**Targeted polar metabolites in human MCF7 breast cancer cells with wild-type PIK3CA**

MCF7 is an estrogen receptor-positive human breast cancer cell line, grown here in DMEM with fetal bovine serum. The parental line naturally carries a PIK3CA E545K allele, so this wild-type line is an engineered isogenic derivative. Polar metabolites were extracted in cold organic solvent and measured by targeted HILIC LC-MS in negative ion mode.

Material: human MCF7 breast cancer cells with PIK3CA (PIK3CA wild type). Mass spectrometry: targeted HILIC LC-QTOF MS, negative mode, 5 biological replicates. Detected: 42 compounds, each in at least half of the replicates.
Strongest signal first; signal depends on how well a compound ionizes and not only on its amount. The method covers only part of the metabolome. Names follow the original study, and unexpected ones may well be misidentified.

1. Threonine
2. Taurine
3. Glutamine
4. Histidine
5. Lysine
6. Malic acid
7. Valine
8. Betaine
9. Fumaric acid
10. Glutamic acid
11. Glutathione
12. Thymine
13. GABA
14. Tyrosine
15. Methionine
16. Homocystine
17. Creatinine
18. Serine
19. Aspartic acid
20. Hypoxanthine
21. Phenylalanine
22. Proline
23. Glycine
24. Arginine
25. Leucine
26. AMP
27. Xanthine
28. Creatine
29. Uridine
30. Ornithine
31. Alanine
32. Asparagine
33. Phosphocreatine
34. Succinic acid
35. NADH
36. UMP
37. Citrulline
38. Allantoin
39. Uracil
40. Uric acid
41. 2-Oxoglutaric acid
42. Guanosine

Threonine, taurine, glutamine and histidine lead the list, together with strong signals for lysine, the osmolyte betaine and glutathione. Malate and fumarate are the most prominent TCA cycle intermediates. Peak areas reflect ionization efficiency as well as amount, so comparisons between different compounds are approximate.